## Rattus norvegicus Aldehyde dehydrogenase, mitochondrial (Aldh2)

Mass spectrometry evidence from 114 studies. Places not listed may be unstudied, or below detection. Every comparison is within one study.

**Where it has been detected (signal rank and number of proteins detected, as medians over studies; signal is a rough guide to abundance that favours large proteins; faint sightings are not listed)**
liver  #20 of 3300 (13 studies, middle half 10 to 38)
prostate  #35 of 3900 (1 study)
liver microtissues  #21 of 880 (1 study)
Sertoli cells  #51 of 4400 (1 study)
glomerulus  #62 of 6200 (1 study)
kidney tubules  #61 of 5900 (1 study)
ovary  #41 of 2400 (1 study)
primary hepatocytes  #39 of 2200 (1 study)
kidney  #60 of 5100 (4 studies, 41 to 110)
testis  #60 of 2900 (2 studies, 57 to 63)
lung  #96 of 6400 (2 studies, 82 to 110)
left ventricle  #100 of 5400 (1 study)
R28 cells  #91 of 4200 (1 study)
atrial cardiomyocytes  #95 of 4400 (1 study)
right ventricle  #86 of 3200 (2 studies, 73 to 98)
ependymal cells  #55 of 1100 (1 study)
heart left ventricle  #100 of 3300 (5 studies, 83 to 170)
colon  #79 of 1800 (1 study)
heart ventricle  #97 of 2100 (1 study)
bone marrow mesenchymal stromal cells  #180 of 7300 (1 study)
left atrium  #160 of 5600 (1 study)
right atrium  #170 of 5700 (1 study)
spermatocytes  #150 of 4300 (1 study)
heart  #110 of 2100 (13 studies, middle half 88 to 140)
NR8383 cells  #150 of 3700 (2 studies, 140 to 160)
cochlea  #110 of 2000 (1 study)
cardiomyocytes  #170 of 3500 (4 studies, 34 to 210)
medial prefrontal cortex  #200 of 4500 (1 study)
neurointermediate lobe of pituitary  #260 of 7800 (1 study)
thymus  #210 of 3800 (1 study)
tendon  #53 of 220 (1 study)
NR8383 macrophages  #140 of 1300 (1 study)
astrocytes  #180 of 2200 (2 studies, 71 to 290)
cardiomyocyte-neuron co-culture  #200 of 2500 (1 study)
C6 cells  #130 of 1100 (2 studies, 92 to 170)
cultured neuronal cells  #330 of 6300 (1 study)
spinal cord  #300 of 4900 (3 studies, 190 to 410)
RCS cells  #280 of 3400 (1 study)
spleen  #250 of 2600 (1 study)
heart primordium  #450 of 7200 (1 study)
frontal cortex  #420 of 5800 (2 studies, 360 to 490)
cerebellum molecular layer  #420 of 5100 (1 study)
cardiac fibroblasts  #310 of 2800 (1 study)
spermatids  #390 of 4200 (1 study)
muscle  #230 of 1400 (1 study)
cerebellar white matter  #440 of 4900 (1 study)
visual cortex  #290 of 1900 (1 study)
brain  #410 of 3200 (7 studies, 260 to 600)
plantaris muscle  #240 of 1100 (1 study)
skeletal muscle  #300 of 1700 (1 study)
bronchoalveolar lavage fluid  #160 of 470 (1 study)
cortical neurons  #460 of 3300 (2 studies, 430 to 490)
medial amygdala  #580 of 4500 (1 study)
primitive heart tube  #740 of 7100 (1 study)
skin  #260 of 780 (1 study)
hippocampus  #610 of 4200 (10 studies, middle half 440 to 860)
gastrocnemius muscle  #200 of 400 (1 study)
neocortex  #570 of 3300 (1 study)
cerebrospinal fluid  #330 of 990 (1 study)
spinal dorsal horn  #430 of 1700 (1 study)
blood  #390 of 1400 (1 study)
PC12 cells  #700 of 3600 (1 study)
lateral septum  #750 of 3800 (1 study)
tibialis anterior muscle  #380 of 640 (1 study)
oligodendrocyte precursor cells  #980 of 3400 (1 study)
nucleus accumbens  #1500 of 5900 (2 studies, 260 to 2700)
cerebral cortex  #1400 of 3900 (1 study)

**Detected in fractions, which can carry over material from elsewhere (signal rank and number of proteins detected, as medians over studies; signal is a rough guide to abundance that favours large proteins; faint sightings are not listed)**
juxtamedullary renal cortex, depleted of abundant proteins  #26 of 1500 (1 study)
outer renal cortex, depleted of abundant proteins  #32 of 1500 (1 study)
cardiomyocytes, membranes and myofilaments  #52 of 1500 (1 study)
heart, mitochondria  #77 of 790 (1 study)
right ventricle, mitochondria  #160 of 2500 (1 study)
frontal cortex, synaptosomes  #270 of 6700 (1 study)
prefrontal cortex, synaptosol  #100 of 850 (1 study)
kidney, mitochondria  #98 of 810 (1 study)
prefrontal cortex, cytosol  #150 of 1200 (2 studies)
liver, microsomes  #320 of 5400 (1 study)
spleen, extracellular matrix extract  #110 of 480 (1 study)
prefrontal cortex, non-synaptic mitochondria  #160 of 960 (1 study)
prefrontal cortex, synaptosomes  #210 of 1800 (1 study)
striatum, membranes  #290 of 2400 (1 study)
hippocampus, synaptosomes  #300 of 2100 (1 study)
hippocampus, synaptoneurosomes  #550 of 3800 (1 study)
cultured neurons, membranes  #550 of 2300 (1 study)
L6 myoblasts, membranes  #1800 of 6200 (1 study)

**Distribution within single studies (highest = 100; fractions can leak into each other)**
left ventricle 100, right ventricle 97, left atrium 41, right atrium 38
liver 100, heart 44, kidney 41, testis 32, down to brain 6

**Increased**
MCAO with 14 days reperfusion vs sham, in right cerebral cortex of adult rats: 1.6x (n=4)
3 days of differentiation vs undifferentiated myoblasts, in membrane-enriched fraction of rat L6 myoblast cell line differentiated into myotubes: 1.6x (n=3)
7-day myotubes vs undifferentiated myoblasts, in membrane-enriched fraction of rat L6 myoblast cell line differentiated into myotubes: 2.9x (n=3)

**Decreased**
pregnancy (day 18 of gestation) vs non-pregnant, in liver of adult female Wistar rats: 1.7x (n=7)

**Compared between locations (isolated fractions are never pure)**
synaptic vesicle fraction vs synaptosome fraction, in Rattus norvegicus brain: 2.4x lower (n=3)
C6 glioma cells vs astrocytes, in Rattus norvegicus: 1.5x lower (n=11)
cardiac fibroblasts vs cardiomyocytes, in Rattus norvegicus: 1.5x lower (n=3)
kidney vs lung, in Rattus norvegicus: 2.1x higher (n=8, technical repeats)
tubules vs glomeruli, after ex vivo perifusion, in Rattus norvegicus: 1.6x higher (n=3)
left atrium vs left ventricle, in heart tissue of rats: 2.4x lower (n=3)
liver vs brain, in Rattus norvegicus: 16x higher (n=8, technical repeats)
skeletal muscle vs liver, both fresh frozen, in Rattus norvegicus: 6.2x lower (n=4)
right atrium vs right ventricle, in heart tissue of rats: 2.5x lower (n=3)
skeletal muscle vs heart, in Rattus norvegicus: 3.3x lower (n=8, technical repeats)
testis vs liver, both fresh frozen, in Rattus norvegicus: 1.9x lower (n=4)